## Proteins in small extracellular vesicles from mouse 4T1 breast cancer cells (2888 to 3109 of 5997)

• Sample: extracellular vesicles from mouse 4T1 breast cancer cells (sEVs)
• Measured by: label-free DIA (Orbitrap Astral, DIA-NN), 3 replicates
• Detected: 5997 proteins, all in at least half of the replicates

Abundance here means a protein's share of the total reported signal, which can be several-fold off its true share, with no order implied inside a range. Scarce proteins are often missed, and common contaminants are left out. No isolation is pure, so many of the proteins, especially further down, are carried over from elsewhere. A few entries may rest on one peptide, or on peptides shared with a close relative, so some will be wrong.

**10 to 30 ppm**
{"gene": "Abca7", "protein id": "Q91V24", "description": "ATP-binding cassette sub-family A member 7", "known location": "cell membrane and Golgi"}
{"gene": "Acp6", "protein id": "Q8BP40", "description": "Lysophosphatidic acid phosphatase type 6", "known location": "mitochondrion"}
{"gene": "Acsl5", "protein id": "Q8JZR0", "description": "Long-chain-fatty-acid--CoA ligase 5", "known location": "mitochondrion and endoplasmic reticulum"}
{"gene": "Acy1", "protein id": "Q99JW2", "description": "Aminoacylase-1", "known location": "cytoplasm"}
{"gene": "Ado", "protein id": "Q6PDY2", "description": "2-aminoethanethiol dioxygenase", "known location": ""}
{"gene": "Adss1", "protein id": "P28650", "description": "Adenylosuccinate synthetase isozyme 1", "known location": "cytoplasm and membrane"}
{"gene": "Aldh1a1", "protein id": "P24549", "description": "Aldehyde dehydrogenase 1A1", "known location": "cytoplasm and cytosol"}
{"gene": "Aldh1a7", "protein id": "O35945", "description": "Aldehyde dehydrogenase, cytosolic 1", "known location": "cytoplasm"}
{"gene": "Amotl1", "protein id": "Q9D4H4", "description": "Angiomotin-like protein 1", "known location": "cell junction and tight junction"}
{"gene": "Ank3", "protein id": "G5E8K5", "description": "Ankyrin-3", "known location": "cytoplasm and cytoskeleton"}
{"gene": "Ano1", "protein id": "Q8BHY3", "description": "Anoctamin-1", "known location": "apical cell membrane and presynapse"}
{"gene": "Antxr1", "protein id": "Q9CZ52", "description": "Anthrax toxin receptor 1", "known location": "cell membrane and cell projection"}
{"gene": "Ap3m1", "protein id": "Q9JKC8", "description": "AP-3 complex subunit mu-1", "known location": "Golgi and cytoplasmic vesicle membrane"}
{"gene": "Apaf1", "protein id": "O88879", "description": "Apoptotic protease-activating factor 1", "known location": "cytoplasm"}
{"gene": "App", "protein id": "P12023", "description": "Amyloid-beta precursor protein", "known location": "cell membrane and membrane"}
{"gene": "Arfgef1", "protein id": "G3X9K3", "description": "Brefeldin A-inhibited guanine nucleotide-exchange protein 1", "known location": "cytoplasm and perinuclear region"}
{"gene": "Ash2l", "protein id": "Q91X20", "description": "Set1/Ash2 histone methyltransferase complex subunit ASH2", "known location": "nucleus"}
{"gene": "Asph", "protein id": "Q8BSY0", "description": "Aspartyl/asparaginyl beta-hydroxylase", "known location": "endoplasmic reticulum and sarcoplasmic reticulum membrane"}
{"gene": "Atg5", "protein id": "Q99J83", "description": "Autophagy protein 5", "known location": "cytoplasm and preautophagosomal structure membrane"}
{"gene": "Atg7", "protein id": "Q9D906", "description": "Ubiquitin-like modifier-activating enzyme ATG7", "known location": "cytoplasm and preautophagosomal structure"}
{"gene": "Atm", "protein id": "Q62388", "description": "Serine-protein kinase ATM", "known location": "nucleus and cytoplasmic vesicle"}
{"gene": "Atp11b", "protein id": "Q6DFW5", "description": "Phospholipid-transporting ATPase IF", "known location": "recycling endosome membrane and early endosome"}
{"gene": "Atxn2", "protein id": "O70305", "description": "Ataxin-2", "known location": "cytoplasm"}
{"gene": "Bax", "protein id": "Q07813", "description": "Apoptosis regulator BAX", "known location": "mitochondrion and cytoplasm"}
{"gene": "Bcr", "protein id": "Q6PAJ1", "description": "Breakpoint cluster region protein", "known location": "postsynaptic density and cell projection"}
{"gene": "Bhmt", "protein id": "O35490", "description": "Betaine--homocysteine S-methyltransferase 1", "known location": "cytoplasm and cytosol"}
{"gene": "Bpnt1", "protein id": "Q9Z0S1", "description": "3'(2'),5'-bisphosphate nucleotidase 1", "known location": ""}
{"gene": "C1galt1c1", "protein id": "Q9JMG2", "description": "C1GALT1-specific chaperone 1", "known location": "membrane"}
{"gene": "Ccs", "protein id": "Q9WU84", "description": "Copper chaperone for superoxide dismutase", "known location": "cytoplasm"}
{"gene": "Cdk7", "protein id": "Q03147", "description": "Cyclin-dependent kinase 7", "known location": "nucleus and cytoplasm"}
{"gene": "Cenpe", "protein id": "Q6RT24", "description": "Centromere-associated protein E", "known location": "cytoplasm and cytoskeleton"}
{"gene": "Chuk", "protein id": "Q60680", "description": "Inhibitor of nuclear factor kappa-B kinase subunit alpha", "known location": "cytoplasm and nucleus"}
{"gene": "Ciao1", "protein id": "Q99KN2", "description": "Probable cytosolic iron-sulfur protein assembly protein CIAO1", "known location": "cytoplasm"}
{"gene": "Ckb", "protein id": "Q04447", "description": "Creatine kinase B-type", "known location": "cytoplasm and cytosol"}
{"gene": "Clasp2", "protein id": "Q8BRT1", "description": "CLIP-associating protein 2", "known location": "cytoplasm and cytoskeleton"}
{"gene": "Clcn3", "protein id": "P51791", "description": "H(+)/Cl(-) exchange transporter 3", "known location": "cytoplasmic vesicle and secretory vesicle membrane"}
{"gene": "Clcn5", "protein id": "Q9WVD4", "description": "H(+)/Cl(-) exchange transporter 5", "known location": "Golgi and endosome membrane"}
{"gene": "Clint1", "protein id": "Q99KN9", "description": "Clathrin interactor 1", "known location": "cytoplasm and perinuclear region"}
{"gene": "Clns1a", "protein id": "Q61189", "description": "Methylosome subunit pICln", "known location": "cytoplasm and cytosol"}
{"gene": "Cog5", "protein id": "Q8C0L8", "description": "Conserved oligomeric Golgi complex subunit 5", "known location": "cytoplasm and cytosol"}
{"gene": "Colec10", "protein id": "Q8CF98", "description": "Collectin-10", "known location": "secreted and Golgi"}
{"gene": "Coro7", "protein id": "Q9D2V7", "description": "Coronin-7", "known location": "Golgi and cytoplasmic vesicle"}
{"gene": "Creb1", "protein id": "Q01147", "description": "Cyclic AMP-responsive element-binding protein 1", "known location": "nucleus"}
{"gene": "Cst3", "protein id": "P21460", "description": "Cystatin-C", "known location": "secreted"}
{"gene": "Cth", "protein id": "Q8VCN5", "description": "Cystathionine gamma-lyase", "known location": "cytoplasm"}
{"gene": "Ctsc", "protein id": "P97821", "description": "Dipeptidyl peptidase 1", "known location": "lysosome"}
{"gene": "Cuedc1", "protein id": "Q8R3V6", "description": "CUE domain-containing protein 1", "known location": ""}
{"gene": "Cwf19l1", "protein id": "Q8CI33", "description": "CWF19-like protein 1", "known location": ""}
{"gene": "Dab2ip", "protein id": "Q3UHC7", "description": "Disabled homolog 2-interacting protein", "known location": "cytoplasm and cell membrane"}
{"gene": "Dcun1d3", "protein id": "Q8K0V2", "description": "DCN1-like protein 3", "known location": "cell membrane and cytoplasm"}
{"gene": "Dda1", "protein id": "Q9D9Z5", "description": "DET1- and DDB1-associated protein 1", "known location": ""}
{"gene": "Dhfr", "protein id": "P00375", "description": "Dihydrofolate reductase", "known location": "mitochondrion and cytoplasm"}
{"gene": "Dhrs1", "protein id": "Q99L04", "description": "Dehydrogenase/reductase SDR family member 1", "known location": "endoplasmic reticulum"}
{"gene": "Dop1b", "protein id": "Q3UHQ6", "description": "Protein DOP1B", "known location": "early endosome membrane and Golgi"}
{"gene": "Dpf2", "protein id": "Q61103", "description": "Zinc finger protein ubi-d4", "known location": "nucleus and cytoplasm"}
{"gene": "Dtnb", "protein id": "O70585", "description": "Dystrobrevin beta", "known location": "cytoplasm and postsynaptic density"}
{"gene": "Edf1", "protein id": "Q9JMG1", "description": "Endothelial differentiation-related factor 1", "known location": "cytoplasm and nucleus"}
{"gene": "Eea1", "protein id": "Q8BL66", "description": "Early endosome antigen 1", "known location": "cytoplasm and early endosome membrane"}
{"gene": "Eefsec", "protein id": "Q9JHW4", "description": "Selenocysteine-specific elongation factor", "known location": "cytoplasm and nucleus"}
{"gene": "Eif3j1", "protein id": "Q3UGC7", "description": "Eukaryotic translation initiation factor 3 subunit J-A", "known location": "cytoplasm"}
{"gene": "Eif4b", "protein id": "Q8BGD9", "description": "Eukaryotic translation initiation factor 4B", "known location": ""}
{"gene": "Enpp5", "protein id": "Q9EQG7", "description": "Ectonucleotide pyrophosphatase/phosphodiesterase family member 5", "known location": "secreted and membrane"}
{"gene": "Epb41l4b", "protein id": "Q9JMC8", "description": "Band 4.1-like protein 4B", "known location": "cytoplasm and cell junction"}
{"gene": "Ergic2", "protein id": "Q9CR89", "description": "Endoplasmic reticulum-Golgi intermediate compartment protein 2", "known location": "endoplasmic reticulum and Golgi"}
{"gene": "Exoc7", "protein id": "O35250", "description": "Exocyst complex component 7", "known location": "cytoplasm and cytosol"}
{"gene": "Exosc6", "protein id": "Q8BTW3", "description": "Exosome complex component MTR3", "known location": "cytoplasm and nucleus"}
{"gene": "Fam20b", "protein id": "Q8VCS3", "description": "Glycosaminoglycan xylosylkinase", "known location": "Golgi"}
{"gene": "Fam83f", "protein id": "Q3UKU4", "description": "Protein FAM83F", "known location": "cell membrane"}
{"gene": "Fam98a", "protein id": "Q3TJZ6", "description": "Protein FAM98A", "known location": ""}
{"gene": "Fblim1", "protein id": "Q71FD7", "description": "Filamin-binding LIM protein 1", "known location": "cell junction and focal adhesion"}
{"gene": "Fbxo6", "protein id": "Q9QZN4", "description": "F-box only protein 6", "known location": "cytoplasm"}
{"gene": "Fhip2a", "protein id": "Q8CDM8", "description": "FHF complex subunit HOOK interacting protein 2A", "known location": ""}
{"gene": "Flcn", "protein id": "Q8QZS3", "description": "Folliculin", "known location": "lysosome and cytoplasm"}
{"gene": "Fnta", "protein id": "Q61239", "description": "Protein farnesyltransferase/geranylgeranyltransferase type-1 subunit alpha", "known location": ""}
{"gene": "Focad", "protein id": "A2AKG8", "description": "Focadhesin", "known location": "cell junction and focal adhesion"}
{"gene": "Fuca2", "protein id": "Q99KR8", "description": "Plasma alpha-L-fucosidase", "known location": "secreted"}
{"gene": "Gapdhs", "protein id": "Q64467", "description": "Glyceraldehyde-3-phosphate dehydrogenase, testis-specific", "known location": "cytoplasm"}
{"gene": "Gins1", "protein id": "Q9CZ15", "description": "DNA replication complex GINS protein PSF1", "known location": "nucleus and chromosome"}
{"gene": "Golm2", "protein id": "Q6P2L7", "description": "Protein GOLM2", "known location": "membrane"}
{"gene": "Gtf3c1", "protein id": "Q8K284", "description": "General transcription factor 3C polypeptide 1", "known location": "nucleus"}
{"gene": "Hbegf", "protein id": "Q06186", "description": "Proheparin-binding EGF-like growth factor", "known location": "secreted and extracellular space"}
{"gene": "Helz2", "protein id": "E9QAM5", "description": "3'-5' exoribonuclease HELZ2", "known location": "cytoplasm"}
{"gene": "Hip1", "protein id": "Q8VD75", "description": "Huntingtin-interacting protein 1", "known location": "cytoplasm and nucleus"}
{"gene": "Hk1", "protein id": "P17710", "description": "Hexokinase-1", "known location": "mitochondrion and cytoplasm"}
{"gene": "Hmg20a", "protein id": "Q9DC33", "description": "High mobility group protein 20A", "known location": "nucleus"}
{"gene": "Ikbkb", "protein id": "O88351", "description": "Inhibitor of nuclear factor kappa-B kinase subunit beta", "known location": "cytoplasm and nucleus"}
{"gene": "Il17ra", "protein id": "Q60943", "description": "Interleukin-17 receptor A", "known location": "cell membrane"}
{"gene": "Il4r", "protein id": "P16382", "description": "Interleukin-4 receptor subunit alpha", "known location": "cell membrane and secreted"}
{"gene": "Inhba", "protein id": "Q04998", "description": "Inhibin beta A chain", "known location": "secreted"}
{"gene": "Ints3", "protein id": "Q7TPD0", "description": "Integrator complex subunit 3", "known location": "nucleus and cytoplasm"}
{"gene": "Ints5", "protein id": "Q8CHT3", "description": "Integrator complex subunit 5", "known location": "nucleus and cytoplasm"}
{"gene": "Isy1", "protein id": "Q69ZQ2", "description": "Pre-mRNA-splicing factor ISY1 homolog", "known location": "nucleus"}
{"gene": "Itpr3", "protein id": "P70227", "description": "Inositol 1,4,5-trisphosphate-gated calcium channel ITPR3", "known location": "endoplasmic reticulum and cytoplasmic vesicle"}
{"gene": "Kcnk1", "protein id": "O08581", "description": "Potassium channel subfamily K member 1", "known location": "cell membrane and recycling endosome"}
{"gene": "Khnyn", "protein id": "Q80U38", "description": "Protein KHNYN", "known location": ""}
{"gene": "Kiaa2013", "protein id": "Q91X21", "description": "Uncharacterized protein KIAA2013", "known location": "membrane"}
{"gene": "Kif20b", "protein id": "Q80WE4", "description": "Kinesin-like protein KIF20B", "known location": "nucleus and cytoplasm"}
{"gene": "Kif2c", "protein id": "Q922S8", "description": "Kinesin-like protein KIF2C", "known location": "cytoplasm and cytoskeleton"}
{"gene": "Klrg2", "protein id": "Q3UM83", "description": "Killer cell lectin-like receptor subfamily G member 2", "known location": "membrane"}
{"gene": "Kynu", "protein id": "Q9CXF0", "description": "Kynureninase", "known location": "cytoplasm and cytosol"}
{"gene": "Lancl2", "protein id": "Q9JJK2", "description": "LanC-like protein 2", "known location": "nucleus and cytoplasm"}
{"gene": "Lcat", "protein id": "P16301", "description": "Phosphatidylcholine-sterol acyltransferase", "known location": "secreted"}
{"gene": "Lgals8", "protein id": "Q9JL15", "description": "Galectin-8", "known location": "cytoplasmic vesicle and cytoplasm"}
{"gene": "Lgmn", "protein id": "O89017", "description": "Legumain", "known location": "lysosome"}
{"gene": "Lig3", "protein id": "P97386", "description": "DNA ligase 3", "known location": "nucleus"}
{"gene": "Lima1", "protein id": "Q9ERG0", "description": "LIM domain and actin-binding protein 1", "known location": "cytoplasm and cell junction"}
{"gene": "Lpar6", "protein id": "Q8BMC0", "description": "Lysophosphatidic acid receptor 6", "known location": "cell membrane"}
{"gene": "Lrsam1", "protein id": "Q80ZI6", "description": "E3 ubiquitin-protein ligase LRSAM1", "known location": "cytoplasm"}
{"gene": "Lsm7", "protein id": "Q9CQQ8", "description": "U6 snRNA-associated Sm-like protein LSm7", "known location": "nucleus"}
{"gene": "Lsm8", "protein id": "Q6ZWM4", "description": "U6 snRNA-associated Sm-like protein LSm8", "known location": "nucleus"}
{"gene": "Ltn1", "protein id": "Q6A009", "description": "E3 ubiquitin-protein ligase listerin", "known location": "cytoplasm and cytosol"}
{"gene": "Mdp1", "protein id": "Q9D967", "description": "Magnesium-dependent phosphatase 1", "known location": ""}
{"gene": "Mettl13", "protein id": "Q91YR5", "description": "eEF1A lysine and N-terminal methyltransferase", "known location": "cytoplasm and nucleus"}
{"gene": "Mfsd8", "protein id": "Q8BH31", "description": "Major facilitator superfamily domain-containing protein 8", "known location": "endosome membrane and lysosome"}
{"gene": "Mid2", "protein id": "Q9QUS6", "description": "Probable E3 ubiquitin-protein ligase MID2", "known location": "cytoplasm and cytoskeleton"}
{"gene": "Mogs", "protein id": "Q80UM7", "description": "Mannosyl-oligosaccharide glucosidase", "known location": "endoplasmic reticulum"}
{"gene": "Mon2", "protein id": "Q80TL7", "description": "Protein MON2 homolog", "known location": "early endosome membrane"}
{"gene": "Mpp7", "protein id": "Q8BVD5", "description": "MAGUK p55 subfamily member 7", "known location": "membrane and lateral cell membrane"}
{"gene": "Mrpl28", "protein id": "Q9D1B9", "description": "Large ribosomal subunit protein bL28m", "known location": "mitochondrion"}
{"gene": "Mzt2", "protein id": "Q9CQ25", "description": "Mitotic-spindle organizing protein 2", "known location": "cytoplasm and cytoskeleton"}
{"gene": "Naa35", "protein id": "Q6PHQ8", "description": "N-alpha-acetyltransferase 35, NatC auxiliary subunit", "known location": "cytoplasm"}
{"gene": "Nhlrc3", "protein id": "Q8CCH2", "description": "NHL repeat-containing protein 3", "known location": ""}
{"gene": "Nhsl1", "protein id": "Q8CAF4", "description": "NHS-like protein 1", "known location": ""}
{"gene": "Nit2", "protein id": "Q9JHW2", "description": "Omega-amidase NIT2", "known location": "cytoplasm"}
{"gene": "Nptx1", "protein id": "Q62443", "description": "Neuronal pentraxin-1", "known location": "secreted and cytoplasmic vesicle"}
{"gene": "Nudt2", "protein id": "P56380", "description": "Bis(5'-nucleosyl)-tetraphosphatase [asymmetrical]", "known location": ""}
{"gene": "Nup155", "protein id": "Q99P88", "description": "Nuclear pore complex protein Nup155", "known location": "nucleus and nuclear pore complex"}
{"gene": "Nup37", "protein id": "Q9CWU9", "description": "Nucleoporin Nup37", "known location": "chromosome and centromere"}
{"gene": "Nxf1", "protein id": "Q99JX7", "description": "Nuclear RNA export factor 1", "known location": "nucleus and nucleoplasm"}
{"gene": "Ocrl", "protein id": "Q6NVF0", "description": "Inositol polyphosphate 5-phosphatase OCRL", "known location": "cytoplasmic vesicle and phagosome membrane"}
{"gene": "Oit3", "protein id": "Q8R4V5", "description": "Oncoprotein-induced transcript 3 protein", "known location": "nucleus"}
{"gene": "Osbp", "protein id": "Q3B7Z2", "description": "Oxysterol-binding protein 1", "known location": "cytoplasm and cytosol"}
{"gene": "Osgep", "protein id": "Q8BWU5", "description": "tRNA N6-adenosine threonylcarbamoyltransferase", "known location": "cytoplasm and nucleus"}
{"gene": "Osmr", "protein id": "O70458", "description": "Oncostatin-M-specific receptor subunit beta", "known location": "membrane"}
{"gene": "Pan2", "protein id": "Q8BGF7", "description": "PAN2-PAN3 deadenylation complex catalytic subunit Pan2", "known location": "cytoplasm and p-body"}
{"gene": "Pcyox1l", "protein id": "Q8C7K6", "description": "Prenylcysteine oxidase 1-like", "known location": "secreted"}
{"gene": "Pggt1b", "protein id": "Q8BUY9", "description": "Geranylgeranyl transferase type-1 subunit beta", "known location": ""}
{"gene": "Picalm", "protein id": "Q7M6Y3", "description": "Phosphatidylinositol-binding clathrin assembly protein", "known location": "cell membrane and membrane"}
{"gene": "Pin4", "protein id": "Q9CWW6", "description": "Peptidyl-prolyl cis-trans isomerase NIMA-interacting 4", "known location": "nucleus and nucleolus"}
{"gene": "Pogz", "protein id": "Q8BZH4", "description": "Pogo transposable element with ZNF domain", "known location": "nucleus and chromosome"}
{"gene": "Pola2", "protein id": "P33611", "description": "DNA polymerase alpha subunit B", "known location": "nucleus"}
{"gene": "Polr1b", "protein id": "P70700", "description": "DNA-directed RNA polymerase I subunit RPA2", "known location": "nucleus and nucleolus"}
{"gene": "Ppm1l", "protein id": "Q8BHN0", "description": "Protein phosphatase 1L", "known location": "membrane"}
{"gene": "Ppp1r13l", "protein id": "Q5I1X5", "description": "RelA-associated inhibitor", "known location": "cytoplasm and nucleus"}
{"gene": "Ppp3r1", "protein id": "Q63810", "description": "Calcineurin subunit B type 1", "known location": "cytoplasm and cytosol"}
{"gene": "Ppp6r1", "protein id": "Q7TSI3", "description": "Serine/threonine-protein phosphatase 6 regulatory subunit 1", "known location": "cytoplasm"}
{"gene": "Prc1", "protein id": "Q99K43", "description": "Protein regulator of cytokinesis 1", "known location": "nucleus and cytoplasm"}
{"gene": "Preb", "protein id": "Q9WUQ2", "description": "Guanine nucleotide-exchange factor SEC12", "known location": "endoplasmic reticulum and nucleus"}
{"gene": "Prim1", "protein id": "P20664", "description": "DNA primase small subunit", "known location": ""}
{"gene": "Prkab1", "protein id": "Q9R078", "description": "5'-AMP-activated protein kinase subunit beta-1", "known location": ""}
{"gene": "Prkca", "protein id": "P20444", "description": "Protein kinase C alpha type", "known location": "cytoplasm and cell membrane"}
{"gene": "Prxl2b", "protein id": "Q9DB60", "description": "Prostamide/prostaglandin F synthase", "known location": "cytoplasm and cytosol"}
{"gene": "Psmg4", "protein id": "P0C7N9", "description": "Proteasome assembly chaperone 4", "known location": ""}
{"gene": "Ptgr2", "protein id": "Q8VDQ1", "description": "Prostaglandin reductase 2", "known location": "cytoplasm"}
{"gene": "Rabepk", "protein id": "Q8VCH5", "description": "Rab9 effector protein with kelch motifs", "known location": "cytoplasm and endosome membrane"}
{"gene": "Rdh10", "protein id": "Q8VCH7", "description": "Retinol dehydrogenase 10", "known location": "microsome membrane and endoplasmic reticulum"}
{"gene": "Rela", "protein id": "Q04207", "description": "Transcription factor p65", "known location": "nucleus and cytoplasm"}
{"gene": "Rhbdl2", "protein id": "A2AGA4", "description": "Rhomboid-related protein 2", "known location": "cell membrane"}
{"gene": "Rmnd1", "protein id": "Q8CI78", "description": "Required for meiotic nuclear division protein 1 homolog", "known location": "mitochondrion"}
{"gene": "Rnf114", "protein id": "Q9ET26", "description": "E3 ubiquitin-protein ligase RNF114", "known location": "cytoplasm and nucleus"}
{"gene": "Rpf1", "protein id": "Q7TND5", "description": "Ribosome production factor 1", "known location": "nucleus and nucleolus"}
{"gene": "Rplp1", "protein id": "P47955", "description": "Large ribosomal subunit protein P1", "known location": ""}
{"gene": "Rrp12", "protein id": "Q6P5B0", "description": "RRP12-like protein", "known location": "nucleus and nucleolus"}
{"gene": "RtcA", "protein id": "Q9D7H3", "description": "RNA 3'-terminal phosphate cyclase", "known location": "nucleus and nucleoplasm"}
{"gene": "Saal1", "protein id": "Q9D2C2", "description": "Protein SAAL1", "known location": "nucleus"}
{"gene": "Sbf2", "protein id": "E9PXF8", "description": "Myotubularin-related protein 13", "known location": "cytoplasm and perinuclear region"}
{"gene": "Scaf4", "protein id": "Q7TSH6", "description": "SR-related and CTD-associated factor 4", "known location": "nucleus"}
{"gene": "Scin", "protein id": "Q60604", "description": "Scinderin", "known location": "cytoplasm and cytoskeleton"}
{"gene": "Scyl1", "protein id": "Q9EQC5", "description": "N-terminal kinase-like protein", "known location": "cytoplasm and cytoskeleton"}
{"gene": "Selenbp2", "protein id": "Q63836", "description": "Selenium-binding protein 2", "known location": "nucleus and cytoplasm"}
{"gene": "Sema3e", "protein id": "P70275", "description": "Semaphorin-3E", "known location": "secreted"}
{"gene": "Sema4b", "protein id": "Q62179", "description": "Semaphorin-4B", "known location": "membrane"}
{"gene": "Sema4d", "protein id": "O09126", "description": "Semaphorin-4D", "known location": "cell membrane"}
{"gene": "Setd6", "protein id": "Q9CWY3", "description": "N-lysine methyltransferase SETD6", "known location": "nucleus"}
{"gene": "Sfrp1", "protein id": "Q8C4U3", "description": "Secreted frizzled-related protein 1", "known location": "secreted"}
{"gene": "Sh3bgrl3", "protein id": "Q91VW3", "description": "SH3 domain-binding glutamic acid-rich-like protein 3", "known location": "cytoplasm and cytosol"}
{"gene": "Sin3a", "protein id": "Q60520", "description": "Paired amphipathic helix protein Sin3a", "known location": "nucleus and nucleolus"}
{"gene": "Slc25a13", "protein id": "Q9QXX4", "description": "Electrogenic aspartate/glutamate antiporter SLC25A13, mitochondrial", "known location": "mitochondrion"}
{"gene": "Slc9a1", "protein id": "Q61165", "description": "Sodium/hydrogen exchanger 1", "known location": "cell membrane and basolateral cell membrane"}
{"gene": "Slmap", "protein id": "Q3URD3", "description": "Sarcolemmal membrane-associated protein", "known location": "cell membrane and sarcolemma"}
{"gene": "Smarcc2", "protein id": "Q6PDG5", "description": "SWI/SNF complex subunit SMARCC2", "known location": "nucleus"}
{"gene": "Spry1", "protein id": "Q9QXV9", "description": "Protein sprouty homolog 1", "known location": "cytoplasm and membrane"}
{"gene": "Srek1", "protein id": "Q8BZX4", "description": "Splicing regulatory glutamine/lysine-rich protein 1", "known location": "nucleus"}
{"gene": "Stat3", "protein id": "P42227", "description": "Signal transducer and activator of transcription 3", "known location": "cytoplasm and nucleus"}
{"gene": "Stx5", "protein id": "Q8K1E0", "description": "Syntaxin-5", "known location": "endoplasmic reticulum and Golgi"}
{"gene": "Supt5h", "protein id": "O55201", "description": "Transcription elongation factor SPT5", "known location": "nucleus"}
{"gene": "Syt8", "protein id": "Q9R0N6", "description": "Synaptotagmin-8", "known location": "cytoplasm and cell membrane"}
{"gene": "Tarbp1", "protein id": "E9Q368", "description": "tRNA (guanosine(18)-2'-O)-methyltransferase TARBP1", "known location": ""}
{"gene": "Tars3", "protein id": "Q8BLY2", "description": "Threonine--tRNA ligase 2, cytoplasmic", "known location": "cytoplasm and nucleus"}
{"gene": "Tbc1d10a", "protein id": "P58802", "description": "TBC1 domain family member 10A", "known location": "cell projection and microvillus"}
{"gene": "Tbc1d17", "protein id": "Q8BYH7", "description": "TBC1 domain family member 17", "known location": "cytoplasmic vesicle and autophagosome"}
{"gene": "Thoc7", "protein id": "Q7TMY4", "description": "THO complex subunit 7 homolog", "known location": "cytoplasm and nucleus"}
{"gene": "Thumpd3", "protein id": "P97770", "description": "tRNA (guanine(6)-N(2))-methyltransferase THUMP3", "known location": "cytoplasm"}
{"gene": "Timp3", "protein id": "P39876", "description": "Metalloproteinase inhibitor 3", "known location": "secreted and extracellular space"}
{"gene": "Tmed1", "protein id": "Q3V009", "description": "Transmembrane emp24 domain-containing protein 1", "known location": "cell membrane and endoplasmic reticulum"}
{"gene": "Tmem138", "protein id": "Q9D6G5", "description": "Transmembrane protein 138", "known location": "vacuole and cell projection"}
{"gene": "Tmod3", "protein id": "Q9JHJ0", "description": "Tropomodulin-3", "known location": "cytoplasm and cytoskeleton"}
{"gene": "Tnfsf9", "protein id": "P41274", "description": "Tumor necrosis factor ligand superfamily member 9", "known location": "membrane"}
{"gene": "Traf4", "protein id": "Q61382", "description": "TNF receptor-associated factor 4", "known location": "cytoplasm and nucleus"}
{"gene": "Trim33", "protein id": "Q99PP7", "description": "E3 ubiquitin-protein ligase TRIM33", "known location": "nucleus"}
{"gene": "Trio", "protein id": "Q0KL02", "description": "Triple functional domain protein", "known location": "cytoplasm and cell projection"}
{"gene": "Trmt5", "protein id": "Q9D0C4", "description": "tRNA (guanine(37)-N(1))-methyltransferase", "known location": "mitochondrion and nucleus"}
{"gene": "Tsc22d1", "protein id": "P62500", "description": "TSC22 domain family protein 1", "known location": "cytoplasm and nucleus"}
{"gene": "Ttc27", "protein id": "Q8CD92", "description": "Tetratricopeptide repeat protein 27", "known location": ""}
{"gene": "Ttc7a", "protein id": "Q8BGB2", "description": "Tetratricopeptide repeat protein 7A", "known location": "cytoplasm and cell membrane"}
{"gene": "Tyms", "protein id": "P07607", "description": "Thymidylate synthase", "known location": "nucleus and cytoplasm"}
{"gene": "Ube4b", "protein id": "Q9ES00", "description": "Ubiquitin conjugation factor E4 B", "known location": "cytoplasm and nucleus"}
{"gene": "Ubl4a", "protein id": "P21126", "description": "Ubiquitin-like protein 4A", "known location": "cytoplasm and cytosol"}
{"gene": "Uchl3", "protein id": "Q9JKB1", "description": "Ubiquitin carboxyl-terminal hydrolase isozyme L3", "known location": "cytoplasm"}
{"gene": "Unc45a", "protein id": "Q99KD5", "description": "Protein unc-45 homolog A", "known location": "cytoplasm and perinuclear region"}
{"gene": "Uroc1", "protein id": "Q8VC12", "description": "Urocanate hydratase", "known location": ""}
{"gene": "Vac14", "protein id": "Q80WQ2", "description": "Protein VAC14 homolog", "known location": "endosome membrane and microsome membrane"}
{"gene": "Vcan", "protein id": "Q62059", "description": "Versican core protein", "known location": "secreted and extracellular space"}
{"gene": "Vps13a", "protein id": "Q5H8C4", "description": "Intermembrane lipid transfer protein VPS13A", "known location": "mitochondrion and endoplasmic reticulum"}
{"gene": "Vps35l", "protein id": "Q8BWQ6", "description": "VPS35 endosomal protein-sorting factor-like", "known location": "membrane and endosome"}
{"gene": "Wdfy1", "protein id": "E9Q4P1", "description": "WD repeat and FYVE domain-containing protein 1", "known location": "early endosome"}
{"gene": "Wdhd1", "protein id": "P59328", "description": "WD repeat and HMG-box DNA-binding protein 1", "known location": "nucleus and nucleoplasm"}
{"gene": "Wdr45", "protein id": "Q91VM3", "description": "WD repeat domain phosphoinositide-interacting protein 4", "known location": "preautophagosomal structure and cytoplasm"}
{"gene": "Wdr91", "protein id": "Q7TMQ7", "description": "WD repeat-containing protein 91", "known location": "early endosome membrane and late endosome membrane"}
{"gene": "Xrcc1", "protein id": "Q60596", "description": "DNA repair protein XRCC1", "known location": "nucleus and chromosome"}
{"gene": "Yars2", "protein id": "Q8BYL4", "description": "Tyrosine--tRNA ligase, mitochondrial", "known location": "mitochondrion"}
{"gene": "Yipf2", "protein id": "Q99LP8", "description": "Protein YIPF2", "known location": "Golgi and late endosome membrane"}